Title: Homo sapiens ABLIM1 (Actin-binding LIM protein 1) (entries 1 to 240 of 721)

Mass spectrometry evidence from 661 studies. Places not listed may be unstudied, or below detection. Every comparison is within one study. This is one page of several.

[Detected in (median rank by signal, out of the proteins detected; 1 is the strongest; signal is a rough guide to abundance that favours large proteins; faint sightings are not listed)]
- pancreatic stroma; no. 220 of 5300 (1 study)
- left ventricle; no. 330 of 5000 (5 studies, 280 to 980)
- left atrial appendage; no. 230 of 2200 (1 study)
- interventricular septum; no. 370 of 5400 (1 study)
- 143B cells; no. 370 of 4500 (1 study)
- myocardium; no. 340 of 2800 (1 study)
- heart; no. 360 of 2800 (5 studies, 280 to 970)
- vertebra bone marrow; no. 500 of 5400 (1 study)
- heart left ventricle; no. 400 of 3100 (5 studies, 290 to 720)
- iPSC-derived cardiomyocytes; no. 600 of 4600 (6 studies, 190 to 3000)
- left ventricle myocardium; no. 380 of 1800 (2 studies, 310 to 450)
- neural retina; no. 260 of 810 (1 study)
- nasal mucosa; no. 570 of 4000 (1 study)
- iPSC-derived cortical neurons; no. 620 of 4600 (1 study)
- skull bone marrow; no. 610 of 4300 (1 study)
- testis; no. 710 of 5700 (1 study)
- right atrium; no. 780 of 5200 (2 studies, 570 to 1000)
- cardiac organoids; no. 790 of 5200 (2 studies, 700 to 890)
- ERα-CALUX cells; no. 750 of 4700 (1 study)
- pancreatic neuroendocrine neoplasm; no. 940 of 7000 (1 study)
- esophageal epithelium; no. 580 of 2500 (1 study)
- iPSC-derived cardioids; no. 790 of 4600 (1 study)
- esophagus; no. 680 of 3400 (5 studies, 540 to 1700)
- white matter; no. 910 of 5200 (2 studies, 730 to 1100)
- pelvis bone marrow; no. 930 of 5500 (1 study)
- hippocampus; no. 840 of 4100 (4 studies, 430 to 1200)
- KURAMOCHI cells; no. 960 of 5100 (1 study)
- A-498 cells; no. 1200 of 7400 (1 study)
- iPSC-derived retinal pigment epithelium; no. 1200 of 7600 (1 study)
- SNU-423 cells; no. 1200 of 6600 (1 study)
- synovial membrane; no. 1200 of 7000 (1 study)
- cerebellum; no. 900 of 3700 (5 studies, 370 to 1800)
- RC-K8 cells; no. 1300 of 7800 (1 study)
- cerebellar cortex; no. 590 of 1500 (1 study)
- nasal secretions; no. 570 of 1400 (1 study)
- right atrial appendage; no. 980 of 3900 (1 study)
- middle temporal gyrus; no. 890 of 3200 (1 study)
- frontal cortex; no. 980 of 3900 (4 studies, 650 to 1400)
- internal thoracic artery endothelial cells; no. 870 of 3000 (1 study)
- epidermis of skin equivalent; no. 960 of 3700 (1 study)
- left atrium; no. 1200 of 5300 (1 study)
- kidney tubulointerstitium; no. 1300 of 6800 (1 study)
- naive T cells; no. 1200 of 5400 (1 study)
- Panc-1 cells; no. 1300 of 5900 (7 studies, 740 to 2700)
- outer foreskin; no. 410 of 600 (1 study)
- medulloblastoma tumor; no. 1500 of 8300 (1 study)
- NCM460 cells; no. 610 of 1300 (1 study)
- inner foreskin; no. 400 of 580 (1 study)
- sensorimotor cortex; no. 950 of 3200 (1 study)
- ARPE-19 cells; no. 1400 of 6600 (2 studies, 630 to 2100)
- blood platelets; no. 1000 of 3700 (2 studies, 550 to 1500)
- glioblastoma tumor; no. 950 of 3100 (1 study)
- conventional CD4+ T cells; no. 930 of 3000 (1 study)
- Mono-Mac-6 cells; no. 1300 of 6000 (1 study)
- perirhinal cortex; no. 1200 of 4900 (1 study)
- motor cortex; no. 960 of 3000 (1 study)
- exocrine pancreas parenchyma; no. 1300 of 5900 (1 study)
- temporal cortex; no. 1200 of 4800 (2 studies, 1100 to 1400)
- CA1 region of hippocampus; no. 1300 of 5300 (1 study)
- KM12 cells; no. 1400 of 6700 (1 study)
- endothelial colony forming cells; no. 1600 of 8300 (1 study)
- CD3+ T cells; no. 1000 of 3100 (1 study)
- blood outgrowth endothelial cells; no. 1600 of 8300 (1 study)
- tumor; no. 1400 of 6200 (1 study)
- entorhinal cortex; no. 1300 of 4800 (1 study)
- subcutaneous adipose tissue; no. 1200 of 3900 (3 studies, 440 to 1600)
- hippocampal graft (Homo sapiens with Mus musculus); no. 1600 of 7600 (1 study)
- dorsolateral prefrontal cortex; no. 1000 of 2800 (1 study)
- brainstem; no. 1200 of 4000 (1 study)
- colorectal cancer organoids; no. 1300 of 4600 (2 studies, 1100 to 1500)
- SKM-1 cells; no. 1500 of 6000 (1 study)
- A549-hACE2 cells (Homo sapiens with Severe acute respiratory syndrome coronavirus 2); no. 1600 of 6700 (1 study)
- low-grade serous ovarian carcinoma cell lines; no. 1400 of 5500 (1 study)
- cardiac endothelial cells; no. 1800 of 8400 (1 study)
- LS180 cells; no. 2000 of 11000 (1 study)
- iPSC-derived endothelial cells; no. 1600 of 6700 (1 study)
- Panc 10.05 cells; no. 1400 of 5500 (1 study)
- valve interstitial cells; no. 1700 of 7600 (1 study)
- luminal progenitor cells; no. 1500 of 5800 (1 study)
- olfactory bulb; no. 1100 of 3000 (2 studies, 870 to 1300)
- skin; no. 1300 of 4200 (6 studies, 770 to 3200)
- saliva; no. 690 of 1200 (1 study)
- bronchial epithelial cells (Homo sapiens with Severe acute respiratory syndrome-related coronavirus); no. 1500 of 5400 (1 study)
- cerebral cortex; no. 1500 of 5500 (5 studies, 1100 to 2500)
- A549-hACE2 cells; no. 1600 of 6700 (1 study)
- NB4 cells; no. 1600 of 6000 (1 study)
- pelvis; no. 1500 of 5400 (1 study)
- stem cell-derived cardiomyocyte aggregates; no. 1300 of 4000 (1 study)
- SK-BR-3 cells; no. 1500 of 5600 (3 studies, 1400 to 2800)
- colorectal adenoma; no. 1500 of 5200 (2 studies, 1400 to 1600)
- keratinocytes; no. 1300 of 4100 (2 studies, 260 to 2400)
- adrenal gland; no. 1700 of 6300 (3 studies, 1100 to 2200)
- medulla oblongata; no. 1100 of 2900 (1 study)
- U2OS cells; no. 1500 of 5000 (19 studies, middle half 770 to 2000)
- SW480 and SW620 cells; no. 1300 of 3700 (1 study)
- liver endothelial cells; no. 1900 of 8400 (1 study)
- cortical organoids; no. 1500 of 4900 (3 studies, 1100 to 1800)
- pancreatic cancer cell lines; no. 1300 of 3500 (1 study)
- endothelial cells; no. 1400 of 4300 (1 study)
- midbrain organoids; no. 1400 of 4400 (2 studies, 1200 to 1600)
- KG-1 cells; no. 1700 of 6000 (1 study)
- dermal lymphatic endothelial cells; no. 1500 of 4600 (1 study)
- memory T cells; no. 1600 of 5500 (1 study)
- organotypic epidermis; no. 1800 of 6700 (1 study)
- bronchial epithelial cells (Homo sapiens with Severe acute respiratory syndrome coronavirus 2); no. 1600 of 5400 (1 study)
- kidney cortex; no. 1500 of 4600 (2 studies, 1400 to 1600)
- occipital cortex; no. 1400 of 3800 (1 study)
- liver spheroids; no. 1700 of 5900 (1 study)
- brain; no. 1500 of 4700 (5 studies, 890 to 1900)
- prefrontal cortex; no. 2100 of 8500 (1 study)
- PLB-985 cells; no. 1700 of 5900 (1 study)
- VL-17A cells; no. 1800 of 6100 (1 study)
- N/TERT-1 keratinocytes; no. 1900 of 6900 (1 study)
- pleura; no. 1700 of 5500 (1 study)
- iris; no. 1200 of 2800 (1 study)
- embryoid bodies; no. 1900 of 7200 (1 study)
- thymus; no. 1300 of 3100 (1 study)
- type 1 skeletal muscle fibers; no. 990 of 1900 (1 study)
- dermal microvascular endothelial cells; no. 1900 of 6500 (1 study)
- HPNE cells; no. 1600 of 4900 (1 study)
- HPAF-II cells; no. 1600 of 4900 (1 study)
- colon; no. 1600 of 4600 (4 studies, 1000 to 2500)
- kidney; no. 1500 of 3900 (5 studies, 800 to 2100)
- iPSC-derived neurons; no. 1900 of 6900 (3 studies, 1300 to 4300)
- sputum; no. 1000 of 1900 (2 studies, 900 to 1200)
- SW480 cells; no. 2100 of 7900 (5 studies, 1100 to 3200)
- regulatory T cells; no. 1300 of 3100 (1 study)
- kidney tubules; no. 1700 of 5000 (1 study)
- iPSC-derived astrocytes; no. 2000 of 6800 (4 studies, 1200 to 4300)
- iPSC-derived astrocytes (Homo sapiens with JC polyomavirus); no. 2100 of 7600 (1 study)
- temporal lobe; no. 1500 of 3800 (1 study)
- epidermis; no. 1200 of 2400 (2 studies, 810 to 1600)
- kidney endothelial cells; no. 2200 of 8500 (1 study)
- substantia nigra; no. 1700 of 5000 (2 studies, 1500 to 1900)
- CD4+ T cells; no. 2200 of 7700 (3 studies, 1400 to 2800)
- SNU-C5 cells (Homo sapiens with Escherichia coli); no. 2400 of 9100 (1 study)
- ACHN cells; no. 1400 of 3400 (1 study)
- pancreatic tumor; no. 2300 of 8200 (2 studies, 1600 to 2900)
- Huh7 cells (Homo sapiens with Severe acute respiratory syndrome coronavirus 2); no. 1900 of 5900 (2 studies, 990 to 2800)
- SNU-C5 cells; no. 2300 of 8000 (1 study)
- muscle-tendon tissue; no. 1400 of 3000 (1 study)
- kidney tubular epithelial cells; no. 2400 of 9200 (1 study)
- LS1034 cells; no. 2300 of 7900 (1 study)
- skeletal muscle fibers; no. 1300 of 2400 (3 studies, 800 to 1400)
- iPSC-derived cardiac cells; no. 2100 of 6800 (1 study)
- adrenal medulla; no. 1300 of 2400 (1 study)
- Hep3B2.1-7 cells; no. 2100 of 6600 (1 study)
- lung endothelial cells; no. 2400 of 8500 (1 study)
- GP2d cells; no. 2000 of 6200 (1 study)
- amygdala; no. 1100 of 1700 (1 study)
- cultured breast cell line; no. 2200 of 6900 (1 study)
- NLF cells; no. 1600 of 3600 (1 study)
- ovary; no. 1200 of 2300 (1 study)
- colon cancer cells; no. 2000 of 6100 (1 study)
- high-grade glioma; no. 1800 of 4600 (1 study)
- uterine fluid; no. 1300 of 2400 (1 study)
- cerebral organoids; no. 2000 of 5700 (4 studies, 710 to 3300)
- parietal cortex; no. 1600 of 3700 (1 study)
- gastric cancer cell lines; no. 2300 of 7500 (1 study)
- NIH:OVCAR-3 cells; no. 1900 of 4900 (1 study)
- Flp-In T-REx 293 cells; no. 2500 of 8300 (1 study)
- Capan-2 cells; no. 1900 of 4900 (1 study)
- mitral valve; no. 1500 of 3000 (1 study)
- LM2 cells; no. 2400 of 7400 (1 study)
- stem cell-derived islets; no. 1900 of 4700 (1 study)
- nasal epithelium ALI culture; no. 1800 of 4300 (1 study)
- MEL202 R625G-DEG cells; no. 2500 of 7900 (1 study)
- ovarian carcinoma; no. 1800 of 4400 (1 study)
- placental villi (Homo sapiens with Zika virus); no. 1600 of 3200 (1 study)
- OVSAHO cells; no. 2000 of 5000 (1 study)
- placental villi; no. 1600 of 3200 (1 study)
- PANC-1 and stellate cell co-culture; no. 1300 of 2200 (1 study)
- lung; no. 1900 of 4600 (6 studies, 1100 to 3300)
- type 2 skeletal muscle fibers; no. 1200 of 1900 (1 study)
- HUVEC; no. 2300 of 6500 (5 studies, 1300 to 3200)
- SK-N-SH cells (Homo sapiens with Severe acute respiratory syndrome coronavirus 2); no. 1900 of 4600 (1 study)
- CD34+ hematopoietic stem/progenitor cells; no. 2400 of 7000 (1 study)
- nasal epithelium ALI culture (Homo sapiens with Severe acute respiratory syndrome coronavirus 2); no. 1900 of 4300 (1 study)
- OCI-AML3 cells; no. 2200 of 6000 (1 study)
- hepatocytes; no. 2100 of 5200 (2 studies, 2000 to 2100)
- A549-ACE2 cells (Homo sapiens with Severe acute respiratory syndrome coronavirus 2); no. 2200 of 5700 (3 studies, 2100 to 3100)
- meningioma; no. 1300 of 2100 (1 study)
- aortic endothelial cells; no. 2300 of 6100 (2 studies, 2100 to 2400)
- Ramos cells; no. 2300 of 6600 (3 studies, 2100 to 3500)
- bronchial epithelial cells; no. 2000 of 4600 (2 studies, 1400 to 2500)
- A549-ACE2 cells (Homo sapiens with Severe acute respiratory syndrome-related coronavirus); no. 2200 of 5700 (1 study)
- soleus muscle; no. 2000 of 4700 (2 studies, 1200 to 2800)
- LP-1 cells; no. 2600 of 8100 (1 study)
- pancreas; no. 2300 of 6200 (3 studies, 1800 to 3100)
- SNU-387 cells; no. 2300 of 6300 (2 studies, 2100 to 2500)
- SK-OV-3 cells; no. 1800 of 3900 (3 studies, 1100 to 3100)
- medulloblastoma; no. 2600 of 7700 (2 studies, 1500 to 3700)
- brain microvascular endothelial cells; no. 2000 of 4900 (5 studies, 1800 to 3600)
- colon organoids; no. 2500 of 7500 (1 study)
- lung tumor; no. 2100 of 5300 (2 studies, 2000 to 2300)
- A549 cells (Homo sapiens with Influenza A virus); no. 2800 of 8800 (2 studies, 2100 to 3500)
- umbilical vein endothelial cells; no. 2200 of 5600 (4 studies, 1100 to 4100)
- Calu-3 cells (Homo sapiens with Severe acute respiratory syndrome coronavirus 2); no. 2600 of 7400 (4 studies, 1700 to 3300)
- cortical neurons; no. 1400 of 2200 (1 study)
- SW620 cells; no. 2700 of 7900 (1 study)
- 2-cell embryo; no. 2400 of 6100 (1 study)
- retinal pigment epithelium; no. 2600 of 7100 (1 study)
- urine; no. 1400 of 2300 (1 study)
- skin organoid epidermis; no. 2500 of 7100 (1 study)
- brain endothelial cells; no. 2800 of 8500 (1 study)
- CD4+CCR6+ T cells; no. 2100 of 5000 (1 study)
- TT cells; no. 2700 of 8100 (1 study)
- iPSC-derived neuronal cells; no. 2700 of 7600 (1 study)
- ovarian tumor; no. 2600 of 7300 (3 studies, 1800 to 3100)
- RERF-LC-KJ cells; no. 1800 of 3300 (1 study)
- anterior lens capsule; no. 2300 of 5500 (1 study)
- Ishikawa cells; no. 1900 of 3900 (1 study)
- thoracic aorta; no. 2600 of 6800 (1 study)
- induced hepatocytes; no. 2400 of 5900 (1 study)
- skeletal muscle; no. 1900 of 3700 (6 studies, 600 to 3400)
- CD8+ T cells; no. 1500 of 2400 (2 studies, 1400 to 1600)
- SU-DIPGXIII cells; no. 1600 of 2600 (1 study)
- liver sinusoidal endothelial cells; no. 2600 of 6800 (1 study)
- colon goblet cells; no. 2600 of 6800 (1 study)
- MCF10A cells; no. 2500 of 6300 (7 studies, 1600 to 4000)
- pancreatic islets; no. 2200 of 4700 (3 studies, 1100 to 2600)
- induced neurons; no. 2600 of 6900 (4 studies, 1200 to 3900)
- 1321N1 cells; no. 3300 of 11000 (1 study)
- dentate gyrus; no. 2200 of 4900 (1 study)
- cardiac microtissue; no. 1800 of 3300 (1 study)
- BxPC-3 cells; no. 1900 of 3400 (2 studies, 1800 to 1900)
- Calu-3 cells; no. 2800 of 7400 (2 studies, 2300 to 3200)
- glioblastoma cells; no. 2700 of 6800 (4 studies, 800 to 6200)
- A431 cells; no. 2900 of 8000 (2 studies, 2600 to 3200)
- induced regulatory T cells; no. 1900 of 3500 (1 study)
- VCaP cells; no. 2700 of 7100 (1 study)
- IGROV1 cells; no. 2400 of 5200 (1 study)
- iPSC-derived dopaminergic neurons; no. 3100 of 8800 (1 study)
- epithelium overlying fibroblastic foci; no. 1700 of 2500 (1 study)
- platelets; no. 2000 of 3500 (3 studies, 1200 to 2100)
- visceral adipose tissue; no. 1600 of 2300 (1 study)
- BE(2)-C cells; no. 2400 of 5400 (2 studies, 1600 to 3300)
- NCI-H1975 cells; no. 3000 of 7900 (1 study)
- OCI-AML2 cells; no. 2600 of 6100 (1 study)
- HT-29 cells; no. 3000 of 8300 (4 studies, 500 to 3500)